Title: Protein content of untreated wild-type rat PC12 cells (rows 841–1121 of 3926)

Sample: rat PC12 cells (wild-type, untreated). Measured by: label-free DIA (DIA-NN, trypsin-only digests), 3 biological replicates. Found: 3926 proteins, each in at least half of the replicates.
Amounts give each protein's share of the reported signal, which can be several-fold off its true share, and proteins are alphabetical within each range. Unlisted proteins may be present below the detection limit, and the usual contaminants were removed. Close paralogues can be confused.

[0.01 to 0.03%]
AABR07021573.2; Abcf1; Acaca; Accs; Aco1; Aco2; Actr10; Ada; Adprs; Aga; Ahcyl2; Aimp1; Ak2; Aldh7a1; Ampd3; Ap1g1; Ap1m1; Ap2s1; Arf4; Arfgef2; Arhgap35; Arl3; Arpc1b; Arpc5; Arrb1; Aspscr1; Asrgl1; Atp6v1h; Atxn10.
Bax; Bin1; Btf3l4; Bysl; Capn1; Cars1; Cast; Cat; Ccs; Cdk1; Cdk18; Ces1a; Chmp5; Ciapin1; Ckmt1; Clip1; Cluh; Cmpk1; Cope; Cops2; Cops7a; Cops8; Copz1; Coro1c; Cpsf2; Cpsf7; Csnk2b; Cstf2; Ctnnd1.
Custos; Dcaf8; Dcps; Dctn1; Dctn3; Ddah2; Ddx17; Ddx19a; Denr; Dnaaf5; Dnajb1; Dnajc7; Dnase2; Dnpep; Dpp3; Dr1; Drg2; Dut; Dync1li2; Dynlt3; Ehd1; Eif2ak2; Eif2b3; Eif3f; Eif3m; Elavl1; Elmo2; Eno1-ps20; Epb41l3.
Erh; Ero1a; Erp29; Fahd2a; Fam98a; Farsa; Farsb; Fbxo6; Fcsk; Fen1; Fkbp5; Fuca1; Fxr1; Fxr2; Ganab; Gle1; Gnao1; Gpx1; Grb2; Gstk1; Guk1; Gyg1; H2ax; H2bc18; Hebp2; Hgs; Hk1; Hmox1; Hnrnpa0.
Hnrnpc; Hnrnph2; Hnrnpll; Hnrnpm; Hnrnpul2; Iah1; Impact; Impdh1; Kars1; Kif3a; Kpna6; Lamtor3; Lasp1; Lcmt1; Ldha; Lgals3bp; Lhpp; Lsm4; Lsm6; Lypla1; Lzic; Map1a; Map2k1; Mcts1; Mesd; Metap1; Mpi; Mri1; Mtap.
Mvd; Mvp; Mydgf; Ndrg3; Nenf; Nherf1; Nono; Nsun2; Nudcd2; Nudt11; Nudt3; Nudt5; Oga; Ogt; Oplah; Ostf1; Otud4; Pacsin1; Paics; Papola; Pcbd2; Pepd; Pfdn4; Pfkm; Pgghg; Pgm3; Pgp; Pik3c3; Pithd1.
Pitpnb; Pla2g6; Plbd2; Pnp; Pnpo; Pola2; Ppih; Ppme1; Ppp1r7; Ppp3ca; Ppp5c; Ppp6c; Pqbp1; Prkacb; Prmt5; Prph; Prpsap1; Psip1; Psma2; Psmb10; Psmb5; Psmd1; Psmd12; Psmd7; Psme3; Psme4; Psmf1; Ptgr2; Ptpn11.
Puf60; Rab2a; Rab6a; Rabggta; Rabif; Ranbp3; Rangap1; Rela; Rnmt; Rpl21; Rpl32; Rpl37a; Rpl8; Rps27; Rps27a-ps28; Rps29; Rtca; Rtn4; Rtraf; Sbds; Scly; Sec13; Sec24c; Septin6; Septin7; Serpina9; Sf1; Sf3a1; Sfr1.
Sh3bgrl; Sh3gl2; Shfl; Smarcc2; Snap91; Snrpa1; Snrpb; Snrpd2; Srrt; Ssrp1; Stat1; Stub1; Syncrip; Tardbp; Thy1; Tollip; Tprkb; Trappc3; Trappc9; Trmt6; Tsc1; Tsnax; Tsr2; Ttc1; Ttn; Tubb1; Tubg1; Twf1; Txndc12.
U2af2; Uba5; Ubap2l; Ube2o; Ube3a; Ublcp1; Urod; Usp15; Vac14; Vasp; Vps35l; Vta1; Vwa5a; Vwa5al1; Wbp2; Wdr54; Wdr55; Wdr77; Xpo5; Xrcc5.